**CGTb Glycosyltransferase in Zea mays**

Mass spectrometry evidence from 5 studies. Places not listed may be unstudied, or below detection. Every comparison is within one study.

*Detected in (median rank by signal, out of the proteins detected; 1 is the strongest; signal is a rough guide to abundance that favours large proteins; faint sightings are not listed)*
  root (Zea mays with Herbaspirillum seropedicae) | #500 of 1000 (1 study)
  root | #620 of 1600 (4 studies, 500 to 670)
  leaf | #870 of 1500 (1 study)

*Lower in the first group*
  drought (40% field capacity) vs ambient moisture (80% field capacity), both with autoclaved inoculum — roots of greenhouse-grown maize plants inoculated with Andropogon virginicus soil rhizobiota — 1.6× (n=3)